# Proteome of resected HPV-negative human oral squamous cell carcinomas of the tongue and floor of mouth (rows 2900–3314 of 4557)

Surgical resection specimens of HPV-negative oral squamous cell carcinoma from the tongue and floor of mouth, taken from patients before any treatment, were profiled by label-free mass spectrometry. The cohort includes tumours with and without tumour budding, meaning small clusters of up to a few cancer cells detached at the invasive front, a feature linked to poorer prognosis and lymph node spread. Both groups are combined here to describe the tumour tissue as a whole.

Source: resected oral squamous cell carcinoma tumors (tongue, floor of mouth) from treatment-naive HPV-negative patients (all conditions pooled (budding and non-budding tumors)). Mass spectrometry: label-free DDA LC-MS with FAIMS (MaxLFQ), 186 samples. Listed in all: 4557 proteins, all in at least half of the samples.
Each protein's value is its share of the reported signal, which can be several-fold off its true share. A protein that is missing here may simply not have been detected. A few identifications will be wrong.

Signal transducer and activator of transcription 5A (STAT5A) | 26 ppm
Pleckstrin homology domain-containing family F member 1 (PLEKHF1) | 26 ppm
NADH-cytochrome b5 reductase 2 (CYB5R2) | 26 ppm
Protein VAC14 homolog (VAC14) | 26 ppm
Axin interactor, dorsalization-associated protein (AIDA) | 26 ppm
GTP-binding protein Rheb (RHEB) | 26 ppm
U3 small nucleolar ribonucleoprotein protein MPP10 (MPHOSPH10) | 26 ppm
Protein O-glucosyltransferase 1 (POGLUT1) | 26 ppm
Putative lipid scramblase CLPTM1 (CLPTM1) | 26 ppm
Proto-oncogene c-Rel (REL) | 26 ppm
1-phosphatidylinositol 4,5-bisphosphate phosphodiesterase gamma-2 (PLCG2) | 26 ppm
Protein O-GlcNAcase (OGA) | 26 ppm
Pre-mRNA-splicing factor SYF1 (XAB2) | 26 ppm
Unconventional myosin-Va (MYO5A) | 26 ppm
Mitochondrial fission factor (MFF) | 26 ppm
Golgi integral membrane protein 4 (GOLIM4) | 26 ppm
Shiftless antiviral inhibitor of ribosomal frameshifting protein (SHFL) | 26 ppm
Deubiquitinating protein VCPIP1 (VCPIP1) | 26 ppm
Prostacyclin synthase (PTGIS) | 26 ppm
Elastin (ELN) | 26 ppm
Transcription elongation factor SPT4 (SUPT4H1) | 26 ppm
Glycogen synthase kinase-3 beta (GSK3B) | 26 ppm
Serine/threonine-protein kinase PAK 1 (PAK1) | 26 ppm
Cytokine receptor-like factor 3 (CRLF3) | 26 ppm
Suppressor of SWI4 1 homolog (PPAN) | 26 ppm
Shootin-1 (SHTN1) | 26 ppm
MAP kinase-activated protein kinase 2 (MAPKAPK2) | 26 ppm
tRNA methyltransferase 10 homolog C (TRMT10C) | 26 ppm
Thromboxane-A synthase (TBXAS1) | 26 ppm
Protein mono-ADP-ribosyltransferase PARP10 (PARP10) | 26 ppm
CD166 antigen (ALCAM) | 26 ppm
ATP-dependent RNA helicase DDX54 (DDX54) | 25 ppm
KRR1 small subunit processome component homolog (KRR1) | 25 ppm
Ribosomal protein S6 kinase alpha-4 (RPS6KA4) | 25 ppm
Protein transport protein Sec16A (SEC16A) | 25 ppm
Rho guanine nucleotide exchange factor 7 (ARHGEF7) | 25 ppm
Mitochondrial-processing peptidase subunit alpha (PMPCA) | 25 ppm
Unconventional myosin-IXb (MYO9B) | 25 ppm
Neuroguidin (NGDN) | 25 ppm
Cdc42-interacting protein 4 (TRIP10) | 25 ppm
Phospholipid scramblase 1 (PLSCR1) | 25 ppm
Cadherin-11 (CDH11) | 25 ppm
Serine/threonine-protein kinase WNK1 (WNK1) | 25 ppm
Epidermal growth factor receptor kinase substrate 8-like protein 1 (EPS8L1) | 25 ppm
CCR4-NOT transcription complex subunit 3 (CNOT3) | 25 ppm
SWI/SNF-related matrix-associated actin-dependent regulator of chromatin subfamily D member 2 (SMARCD2) | 25 ppm
Splicing factor 45 (RBM17) | 25 ppm
Exocyst complex component 5 (EXOC5) | 25 ppm
Translation initiation factor IF-2, mitochondrial (MTIF2) | 25 ppm
Haloacid dehalogenase-like hydrolase domain-containing protein 2 (HDHD2) | 25 ppm
CUGBP Elav-like family member 2 (CELF2) | 25 ppm
cAMP-regulated phosphoprotein 19 (ARPP19) | 25 ppm
DnaJ homolog subfamily C member 1 (DNAJC1) | 25 ppm
Cytosolic 5'-nucleotidase 3A (NT5C3A) | 25 ppm
Alpha-N-acetylgalactosaminidase (NAGA) | 25 ppm
Tether containing UBX domain for GLUT4 (ASPSCR1) | 25 ppm
Cytotoxic granule associated RNA binding protein TIA1 (TIA1) | 25 ppm
Coiled-coil domain-containing protein 86 (CCDC86) | 25 ppm
Flotillin-2 (FLOT2) | 25 ppm
Ubiquitin carboxyl-terminal hydrolase isozyme L5 (UCHL5) | 25 ppm
Pterin-4-alpha-carbinolamine dehydratase (PCBD1) | 25 ppm
Transforming growth factor beta-1-induced transcript 1 protein (TGFB1I1) | 25 ppm
WASH complex subunit 4 (WASHC4) | 25 ppm
Thiosulfate:glutathione sulfurtransferase (TSTD1) | 25 ppm
Beta-1,4-galactosyltransferase 5 (B4GALT5) | 25 ppm
Elongin-C (ELOC) | 25 ppm
Inverted formin-2 (INF2) | 25 ppm
U6 snRNA-associated Sm-like protein LSm2 (LSM2) | 25 ppm
RNA-binding protein 28 (RBM28) | 25 ppm
Tripeptidyl-peptidase 2 (TPP2) | 25 ppm
Disabled homolog 2 (DAB2) | 25 ppm
Sister chromatid cohesion protein PDS5 homolog B (PDS5B) | 25 ppm
Ribosome quality control complex subunit NEMF (NEMF) | 25 ppm
Ceroid-lipofuscinosis neuronal protein 6 (CLN6) | 25 ppm
Protein phosphatase 1B (PPM1B) | 25 ppm
Lipase maturation factor 2 (LMF2) | 25 ppm
Inter-alpha-trypsin inhibitor heavy chain H3 (ITIH3) | 25 ppm
Calsequestrin-2 (CASQ2) | 25 ppm
Cleavage and polyadenylation specificity factor subunit 3 (CPSF3) | 25 ppm
AP-1 complex subunit mu-2 (AP1M2) | 25 ppm
Golgin subfamily A member 4 (GOLGA4) | 25 ppm
Vacuolar protein sorting-associated protein 33A (VPS33A) | 25 ppm
Mucin-5B (MUC5B) | 25 ppm
Enolase-phosphatase E1 (ENOPH1) | 25 ppm
Rab GTPase-activating protein 1 (RABGAP1) | 25 ppm
Ras-related protein Rab-34 (RAB34) | 25 ppm
Death-associated protein kinase 3 (DAPK3) | 25 ppm
WD repeat-containing protein 11 (WDR11) | 25 ppm
Nucleoside diphosphate kinase 3 (NME3) | 25 ppm
Charged multivesicular body protein 2b (CHMP2B) | 25 ppm
Nucleolar protein 3 (NOL3) | 25 ppm
Cell adhesion molecule CEACAM6 (CEACAM6) | 25 ppm
ATP-dependent RNA helicase DDX39A (DDX39A) | 25 ppm
Replication protein A 32 kDa subunit (RPA2) | 25 ppm
Translocating chain-associated membrane protein 1 (TRAM1) | 25 ppm
Small ribosomal subunit protein mS33 (MRPS33) | 25 ppm
Succinate-semialdehyde dehydrogenase, mitochondrial (ALDH5A1) | 25 ppm
DNA-directed RNA polymerases I, II, and III subunit RPABC1 (POLR2E) | 25 ppm
Kremen protein 2 (KREMEN2) | 25 ppm
COMM domain-containing protein 2 (COMMD2) | 25 ppm
ATP-dependent RNA helicase DDX18 (DDX18) | 25 ppm
Translation machinery-associated protein 16 (TMA16) | 25 ppm
Negative elongation factor A (NELFA) | 25 ppm
HLA class I histocompatibility antigen, alpha chain F (HLA-F) | 24 ppm
NADP-dependent malic enzyme (ME1) | 24 ppm
Guanine nucleotide exchange factor VAV2 (VAV2) | 24 ppm
Actin, cytoplasmic 2 (ACTG1) | 24 ppm
HEAT repeat-containing protein 3 (HEATR3) | 24 ppm
Keratin, type II cytoskeletal 71 (KRT71) | 24 ppm
Prenylated Rab acceptor protein 1 (RABAC1) | 24 ppm
Quinone oxidoreductase PIG3 (TP53I3) | 24 ppm
Vacuolar protein-sorting-associated protein 36 (VPS36) | 24 ppm
CDKN2A-interacting protein (CDKN2AIP) | 24 ppm
Cleavage stimulation factor subunit 2 (CSTF2) | 24 ppm
Telomerase RNA component interacting RNase (TRIR) | 24 ppm
BRCA2 and CDKN1A-interacting protein (BCCIP) | 24 ppm
Ataxin-10 (ATXN10) | 24 ppm
Importin subunit alpha-5 (KPNA1) | 24 ppm
Large ribosomal subunit protein mL65 (MRPS30) | 24 ppm
NADH dehydrogenase [ubiquinone] 1 beta subcomplex subunit 3 (NDUFB3) | 24 ppm
Phospholysine phosphohistidine inorganic pyrophosphate phosphatase (LHPP) | 24 ppm
Nuclear pore complex protein Nup160 (NUP160) | 24 ppm
Syntaxin-5 (STX5) | 24 ppm
Tyrosine-protein kinase BAZ1B (BAZ1B) | 24 ppm
Protein LLP homolog (LLPH) | 24 ppm
Dipeptidyl peptidase 2 (DPP7) | 24 ppm
Methylosome protein WDR77 (WDR77) | 24 ppm
Paired mesoderm homeobox protein 1 (PRRX1) | 24 ppm
GPI-anchor transamidase component GPAA1 (GPAA1) | 24 ppm
Protein argonaute-3 (AGO3) | 24 ppm
Protein LZIC (LZIC) | 24 ppm
Striatin-interacting protein 1 (STRIP1) | 24 ppm
Protein FAM50A (FAM50A) | 24 ppm
Zinc finger protein ubi-d4 (DPF2) | 24 ppm
Transducin beta-like protein 3 (TBL3) | 24 ppm
Lysophospholipase-like protein 1 (LYPLAL1) | 24 ppm
Protein canopy homolog 4 (CNPY4) | 24 ppm
Small ribosomal subunit protein mS22 (MRPS22) | 24 ppm
Large ribosomal subunit protein bL20m (MRPL20) | 24 ppm
U6 snRNA-associated Sm-like protein LSm6 (LSM6) | 24 ppm
Small COPII coat GTPase SAR1B (SAR1B) | 24 ppm
UPF0598 protein C8orf82 (C8orf82) | 24 ppm
Fumarylacetoacetase (FAH) | 24 ppm
Immunoglobulin heavy variable 1-18 (IGHV1-18) | 24 ppm
Protein mono-ADP-ribosyltransferase PARP12 (PARP12) | 24 ppm
Mitogen-activated protein kinase 13 (MAPK13) | 24 ppm
Pleiotropic regulator 1 (PLRG1) | 24 ppm
Ubiquitin-like modifier-activating enzyme 7 (UBA7) | 24 ppm
Trophoblast glycoprotein (TPBG) | 24 ppm
Apolipoprotein C-I (APOC1) | 24 ppm
Lysosomal Pro-X carboxypeptidase (PRCP) | 24 ppm
Cullin-4B (CUL4B) | 24 ppm
THO complex subunit 3 (THOC3) | 24 ppm
Acetyl-coenzyme A synthetase 2-like, mitochondrial (ACSS1) | 24 ppm
G-rich sequence factor 1 (GRSF1) | 24 ppm
Replication protein A 14 kDa subunit (RPA3) | 24 ppm
YTH domain-containing family protein 2 (YTHDF2) | 24 ppm
AP2-associated protein kinase 1 (AAK1) | 24 ppm
Dermokine (DMKN) | 24 ppm
Cyclin-dependent kinase 11B (CDK11B) | 24 ppm
Epsin-1 (EPN1) | 24 ppm
PSME3-interacting protein (PSME3IP1) | 24 ppm
Vacuolar protein sorting-associated protein 16 homolog (VPS16) | 24 ppm
Deoxycytidylate deaminase (DCTD) | 24 ppm
Translin-associated protein X (TSNAX) | 24 ppm
Regulator of microtubule dynamics protein 1 (RMDN1) | 24 ppm
SUN domain-containing protein 1 (SUN1) | 24 ppm
Ceramide synthase 2 (CERS2) | 24 ppm
Small ribosomal subunit protein uS5m (MRPS5) | 24 ppm
Kynurenine--oxoglutarate transaminase 3 (KYAT3) | 24 ppm
Pre-mRNA-splicing factor SPF27 (BCAS2) | 24 ppm
Glutathione S-transferase 3, mitochondrial (MGST3) | 24 ppm
Dedicator of cytokinesis protein 7 (DOCK7) | 24 ppm
TIP41-like protein (TIPRL) | 24 ppm
DnaJ homolog subfamily C member 10 (DNAJC10) | 23 ppm
Epidermal growth factor receptor substrate 15-like 1 (EPS15L1) | 23 ppm
Microfibrillar-associated protein 1 (MFAP1) | 23 ppm
Splicing factor, arginine/serine-rich 19 (SCAF1) | 23 ppm
ADP-dependent glucokinase (ADPGK) | 23 ppm
Peptidyl-prolyl cis-trans isomerase D (PPID) | 23 ppm
RNA helicase aquarius (AQR) | 23 ppm
RILP-like protein 1 (RILPL1) | 23 ppm
GRIP1-associated protein 1 (GRIPAP1) | 23 ppm
Protein-arginine deiminase type-4 (PADI4) | 23 ppm
Protein O-glucosyltransferase 3 (POGLUT3) | 23 ppm
RRP12-like protein (RRP12) | 23 ppm
Leucyl-cystinyl aminopeptidase (LNPEP) | 23 ppm
Alkaline phosphatase, tissue-nonspecific isozyme (ALPL) | 23 ppm
Chitobiosyldiphosphodolichol beta-mannosyltransferase (ALG1) | 23 ppm
Kanadaptin (SLC4A1AP) | 23 ppm
Costars family protein ABRACL (ABRACL) | 23 ppm
Serine beta-lactamase-like protein LACTB, mitochondrial (LACTB) | 23 ppm
Cyclin-dependent kinase 5 (CDK5) | 23 ppm
Protein-lysine 6-oxidase (LOX) | 23 ppm
Methylmalonyl-CoA mutase, mitochondrial (MMUT) | 23 ppm
Large ribosomal subunit protein uL2m (MRPL2) | 23 ppm
Protein NipSnap homolog 3A (NIPSNAP3A) | 23 ppm
AP-1 complex subunit gamma-like 2 (AP1G2) | 23 ppm
Biogenesis of lysosome-related organelles complex 1 subunit 2 (BLOC1S2) | 23 ppm
Vacuolar protein sorting-associated protein 11 homolog (VPS11) | 23 ppm
WD repeat-containing protein 70 (WDR70) | 23 ppm
Pyrroline-5-carboxylate reductase 3 (PYCR3) | 23 ppm
MKI67 FHA domain-interacting nucleolar phosphoprotein (NIFK) | 23 ppm
Dihydroorotate dehydrogenase (quinone), mitochondrial (DHODH) | 23 ppm
Beta-galactosidase (GLB1) | 23 ppm
N-alpha-acetyltransferase 25, NatB auxiliary subunit (NAA25) | 23 ppm
E3 ubiquitin-protein ligase TRIM23 (TRIM23) | 23 ppm
SCY1-like protein 2 (SCYL2) | 23 ppm
CCR4-NOT transcription complex subunit 1 (CNOT1) | 23 ppm
Vesicle-associated membrane protein 2 (VAMP2) | 23 ppm
Mannose-P-dolichol utilization defect 1 protein (MPDU1) | 23 ppm
Nexilin (NEXN) | 23 ppm
Protein transport protein Sec24B (SEC24B) | 23 ppm
WD repeat-containing protein 13 (WDR13) | 23 ppm
EGF-containing fibulin-like extracellular matrix protein 2 (EFEMP2) | 23 ppm
Integrator complex subunit 1 (INTS1) | 23 ppm
Delta-sarcoglycan (SGCD) | 23 ppm
Phosphorylated adapter RNA export protein (PHAX) | 23 ppm
Chromosome alignment-maintaining phosphoprotein 1 (CHAMP1) | 23 ppm
Cancer-related nucleoside-triphosphatase (NTPCR) | 23 ppm
MICOS complex subunit MIC26 (APOO) | 23 ppm
Pumilio homolog 1 (PUM1) | 23 ppm
Translation initiation factor eIF2B subunit gamma (EIF2B3) | 23 ppm
Serine/threonine-protein phosphatase 4 catalytic subunit (PPP4C) | 23 ppm
Calpain small subunit 2 (CAPNS2) | 23 ppm
Probable E3 ubiquitin-protein ligase IRF2BPL (IRF2BPL) | 23 ppm
Geranylgeranyl transferase type-2 subunit alpha (RABGGTA) | 23 ppm
Interferon regulatory factor 2-binding protein 2 (IRF2BP2) | 23 ppm
Nucleoporin p54 (NUP54) | 23 ppm
Breakpoint cluster region protein (BCR) | 23 ppm
NF-kappa-B essential modulator (IKBKG) | 23 ppm
Vacuolar protein sorting-associated protein 26B (VPS26B) | 23 ppm
NHL repeat-containing protein 2 (NHLRC2) | 23 ppm
Sorting nexin-4 (SNX4) | 23 ppm
Syntaxin-16 (STX16) | 23 ppm
Phosphatidylinositol 5-phosphate 4-kinase type-2 beta (PIP4K2B) | 23 ppm
Lethal(2) giant larvae protein homolog 1 (LLGL1) | 23 ppm
Polymerase delta-interacting protein 2 (POLDIP2) | 23 ppm
Suppressor of tumorigenicity 14 protein (ST14) | 23 ppm
Ribosomal protein eL22-like (RPL22L1) | 23 ppm
Fragile X messenger ribonucleoprotein 1 (FMR1) | 23 ppm
DNA repair protein complementing XP-C cells (XPC) | 23 ppm
Diphosphomevalonate decarboxylase (MVD) | 23 ppm
N-terminal kinase-like protein (SCYL1) | 23 ppm
Coiled-coil domain-containing protein 9 (CCDC9) | 23 ppm
Protein canopy homolog 3 (CNPY3) | 23 ppm
5'-3' exoribonuclease 1 (XRN1) | 22 ppm
Microtubule cross-linking factor 2 (MTCL2) | 22 ppm
Hexokinase-3 (HK3) | 22 ppm
Parafibromin (CDC73) | 22 ppm
Tetratricopeptide repeat protein 1 (TTC1) | 22 ppm
Activating signal cointegrator 1 complex subunit 2 (ASCC2) | 22 ppm
Peptidyl-prolyl cis-trans isomerase H (PPIH) | 22 ppm
Negative elongation factor E (NELFE) | 22 ppm
Tubulin beta-4A chain (TUBB4A) | 22 ppm
Membrane-bound acylglycerophosphatidylinositol O-acyltransferase MBOAT7 (MBOAT7) | 22 ppm
Transforming acidic coiled-coil-containing protein 1 (TACC1) | 22 ppm
Sister chromatid cohesion protein PDS5 homolog A (PDS5A) | 22 ppm
Follistatin-related protein 1 (FSTL1) | 22 ppm
Kinesin light chain 3 (KLC3) | 22 ppm
Lysosomal acid glucosylceramidase (GBA1) | 22 ppm
NudC domain-containing protein 2 (NUDCD2) | 22 ppm
GTPase IMAP family member 1 (GIMAP1) | 22 ppm
Signal-induced proliferation-associated protein 1 (SIPA1) | 22 ppm
VPS35 endosomal protein-sorting factor-like (VPS35L) | 22 ppm
Eukaryotic translation initiation factor 4E type 2 (EIF4E2) | 22 ppm
Guanylate-binding protein 4 (GBP4) | 22 ppm
Dual specificity mitogen-activated protein kinase kinase 3 (MAP2K3) | 22 ppm
ADP-ribosylation factor-like protein 6-interacting protein 6 (ARL6IP6) | 22 ppm
Vitamin K-dependent gamma-carboxylase (GGCX) | 22 ppm
Protein phosphatase 1 regulatory subunit 12C (PPP1R12C) | 22 ppm
Coiled-coil domain-containing protein 25 (CCDC25) | 22 ppm
Serine--tRNA ligase, mitochondrial (SARS2) | 22 ppm
Protein FAM83G (FAM83G) | 22 ppm
[Pyruvate dehydrogenase [acetyl-transferring]]-phosphatase 1, mitochondrial (PDP1) | 22 ppm
Golgi reassembly-stacking protein 2 (GORASP2) | 22 ppm
Structural maintenance of chromosomes protein 2 (SMC2) | 22 ppm
Serine/threonine-protein kinase mTOR (MTOR) | 22 ppm
E1A-binding protein p400 (EP400) | 22 ppm
U6 snRNA-associated Sm-like protein LSm1 (LSM1) | 22 ppm
Glutathione S-transferase Mu 3 (GSTM3) | 22 ppm
Acyl-coenzyme A diphosphatase NUDT19 (NUDT19) | 22 ppm
Protein farnesyltransferase/geranylgeranyltransferase type-1 subunit alpha (FNTA) | 22 ppm
Complement factor I (CFI) | 22 ppm
Immunoglobulin kappa variable 1-39 (IGKV1-39) | 22 ppm
E3 ubiquitin-protein ligase TRIP12 (TRIP12) | 22 ppm
Large ribosomal subunit protein mL50 (MRPL50) | 22 ppm
Peptidyl-prolyl cis-trans isomerase-like 4 (PPIL4) | 22 ppm
Cyclin-dependent kinase 6 (CDK6) | 22 ppm
Glutaryl-CoA dehydrogenase, mitochondrial (GCDH) | 22 ppm
WD repeat-containing protein 91 (WDR91) | 22 ppm
Transmembrane emp24 domain-containing protein 2 (TMED2) | 22 ppm
Monocarboxylate transporter 1 (SLC16A1) | 22 ppm
Isochorismatase domain-containing protein 2 (ISOC2) | 22 ppm
Cytochrome c oxidase subunit NDUFA4 (NDUFA4) | 22 ppm
ELMO domain-containing protein 2 (ELMOD2) | 22 ppm
Paxillin (PXN) | 22 ppm
A-kinase anchor protein 12 (AKAP12) | 22 ppm
Ubiquinone biosynthesis monooxygenase COQ6, mitochondrial (COQ6) | 22 ppm
Myotubularin-related protein 5 (SBF1) | 22 ppm
Protein argonaute-1 (AGO1) | 22 ppm
Bromodomain-containing protein 2 (BRD2) | 22 ppm
Exosome complex component RRP41 (EXOSC4) | 22 ppm
Amyloid beta A4 precursor protein-binding family B member 1-interacting protein (APBB1IP) | 22 ppm
DDB1- and CUL4-associated factor 8 (DCAF8) | 22 ppm
NLR family member X1 (NLRX1) | 22 ppm
Pituitary homeobox 1 (PITX1) | 22 ppm
PALM2-AKAP2 fusion protein (PALM2AKAP2) | 22 ppm
Ras-related protein Rab-3D (RAB3D) | 22 ppm
Rho GTPase-activating protein 4 (ARHGAP4) | 22 ppm
6-phosphofructo-2-kinase/fructose-2,6-bisphosphatase 2 (PFKFB2) | 22 ppm
Protein MAK16 homolog (MAK16) | 22 ppm
Thyroid receptor-interacting protein 6 (TRIP6) | 22 ppm
Queuosine 5'-phosphate N-glycosylase/hydrolase (QNG1) | 22 ppm
Small ribosomal subunit protein mS29 (DAP3) | 22 ppm
Large ribosomal subunit protein bL28m (MRPL28) | 22 ppm
Isochorismatase domain-containing protein 1 (ISOC1) | 22 ppm
Ribonucleases P/MRP protein subunit POP1 (POP1) | 22 ppm
Protein IWS1 homolog (IWS1) | 22 ppm
Four and a half LIM domains protein 3 (FHL3) | 22 ppm
COP9 signalosome complex subunit 3 (COPS3) | 22 ppm
Golgi-associated PDZ and coiled-coil motif-containing protein (GOPC) | 22 ppm
Protein FAM3C (FAM3C) | 22 ppm
Large ribosomal subunit protein bL21m (MRPL21) | 22 ppm
Tubulin-specific chaperone D (TBCD) | 21 ppm
Tripartite motif-containing protein 26 (TRIM26) | 21 ppm
Phospholipase D1 (PLD1) | 21 ppm
Elongation factor-like GTPase 1 (EFL1) | 21 ppm
Conserved oligomeric Golgi complex subunit 3 (COG3) | 21 ppm
Tripartite motif-containing protein 72 (TRIM72) | 21 ppm
5'-nucleotidase domain-containing protein 1 (NT5DC1) | 21 ppm
Heat shock protein beta-6 (HSPB6) | 21 ppm
Granzyme K (GZMK) | 21 ppm
Heat shock 70 kDa protein 12A (HSPA12A) | 21 ppm
E3 ubiquitin-protein ligase TRIM22 (TRIM22) | 21 ppm
Tensin-3 (TNS3) | 21 ppm
Huntingtin-interacting protein K (HYPK) | 21 ppm
Erbin (ERBIN) | 21 ppm
Serine/threonine-protein phosphatase 4 regulatory subunit 2 (PPP4R2) | 21 ppm
Retinol dehydrogenase 14 (RDH14) | 21 ppm
Ferrochelatase, mitochondrial (FECH) | 21 ppm
AP-1 complex subunit sigma-2 (AP1S2) | 21 ppm
Glutamine amidotransferase-like class 1 domain-containing protein 1 (GATD1) | 21 ppm
Gamma-taxilin (TXLNG) | 21 ppm
Receptor-type tyrosine-protein phosphatase kappa (PTPRK) | 21 ppm
Mitogen-activated protein kinase kinase kinase 2 (MAP3K2) | 21 ppm
Zinc finger CCCH domain-containing protein 11A (ZC3H11A) | 21 ppm
Bystin (BYSL) | 21 ppm
RAC-alpha serine/threonine-protein kinase (AKT1) | 21 ppm
Zinc finger C3HC-type protein 1 (ZC3HC1) | 21 ppm
RAC-beta serine/threonine-protein kinase (AKT2) | 21 ppm
Peroxisomal membrane protein 11B (PEX11B) | 21 ppm
FERM domain-containing protein 8 (FRMD8) | 21 ppm
Stimulator of interferon genes protein (STING1) | 21 ppm
Gamma-soluble NSF attachment protein (NAPG) | 21 ppm
Golgi-specific brefeldin A-resistance guanine nucleotide exchange factor 1 (GBF1) | 21 ppm
Protein kinase C iota type (PRKCI) | 21 ppm
Branched-chain-amino-acid aminotransferase, mitochondrial (BCAT2) | 21 ppm
26S proteasome non-ATPase regulatory subunit 10 (PSMD10) | 21 ppm
Adhesion G protein-coupled receptor E5 (ADGRE5) | 21 ppm
DNA mismatch repair protein Msh2 (MSH2) | 21 ppm
Nucleus accumbens-associated protein 1 (NACC1) | 21 ppm
Cleavage stimulation factor subunit 1 (CSTF1) | 21 ppm
Large proline-rich protein BAG6 (BAG6) | 21 ppm
ATP-dependent RNA helicase DDX24 (DDX24) | 21 ppm
Chromodomain-helicase-DNA-binding protein 2 (CHD2) | 21 ppm
Multivesicular body subunit 12A (MVB12A) | 21 ppm
Protein lifeguard 3 (TMBIM1) | 21 ppm
Non-histone chromosomal protein HMG-17 (HMGN2) | 21 ppm
Charged multivesicular body protein 1a (CHMP1A) | 21 ppm
Nuclear cap-binding protein subunit 1 (NCBP1) | 21 ppm
Putative WAS protein family homolog 3 (WASH3P) | 21 ppm
V-type proton ATPase subunit C 1 (ATP6V1C1) | 21 ppm
PHD finger protein 6 (PHF6) | 21 ppm
Hippocalcin-like protein 1 (HPCAL1) | 21 ppm
ATP-dependent DNA/RNA helicase DHX36 (DHX36) | 21 ppm
Activating signal cointegrator 1 complex subunit 3 (ASCC3) | 21 ppm
Platelet endothelial cell adhesion molecule (PECAM1) | 21 ppm
Major facilitator superfamily domain-containing protein 10 (MFSD10) | 21 ppm
Putative heat shock protein HSP 90-beta 4 (HSP90AB4P) | 21 ppm
Immunoglobulin heavy variable 5-10-1 (IGHV5-10-1) | 21 ppm
Phosphoserine phosphatase (PSPH) | 21 ppm
ATPase WRNIP1 (WRNIP1) | 21 ppm
N-myc-interactor (NMI) | 21 ppm
Collagen alpha-3(V) chain (COL5A3) | 21 ppm
Cullin-2 (CUL2) | 21 ppm
Mitogen-activated protein kinase kinase kinase kinase 5 (MAP4K5) | 21 ppm
Kunitz-type protease inhibitor 2 (SPINT2) | 21 ppm
Integrin alpha-1 (ITGA1) | 21 ppm
Trafficking protein particle complex subunit 1 (TRAPPC1) | 21 ppm
RalBP1-associated Eps domain-containing protein 1 (REPS1) | 21 ppm
GPI-anchor transamidase component PIGT (PIGT) | 21 ppm
Septin-4 (SEPTIN4) | 21 ppm
DNA ligase 3 (LIG3) | 21 ppm
Nucleolar protein 10 (NOL10) | 21 ppm
Plasminogen activator inhibitor 2 (SERPINB2) | 21 ppm
Coagulation factor IX (F9) | 21 ppm
Gamma-tubulin complex component 2 (TUBGCP2) | 20 ppm
Transmembrane emp24 domain-containing protein 1 (TMED1) | 20 ppm
Procathepsin L (CTSL) | 20 ppm
Protein XRP2 (RP2) | 20 ppm
Uncharacterized protein FLJ45252 (Q6ZSR9) | 20 ppm
Voltage-dependent calcium channel subunit alpha-2/delta-1 (CACNA2D1) | 20 ppm
Major prion protein (PRNP) | 20 ppm
Peroxisomal membrane protein PEX14 (PEX14) | 20 ppm
Prostaglandin G/H synthase 1 (PTGS1) | 20 ppm
Activating signal cointegrator 1 (TRIP4) | 20 ppm
Nuclear RNA export factor 1 (NXF1) | 20 ppm
Protocadherin gamma-A3 (PCDHGA3) | 20 ppm
Endoplasmic reticulum-Golgi intermediate compartment protein 3 (ERGIC3) | 20 ppm
Amine oxidase [flavin-containing] B (MAOB) | 20 ppm
Dual oxidase 1 (DUOX1) | 20 ppm
Mitochondrial Rho GTPase 1 (RHOT1) | 20 ppm
von Willebrand factor A domain-containing protein 1 (VWA1) | 20 ppm
Lariat debranching enzyme (DBR1) | 20 ppm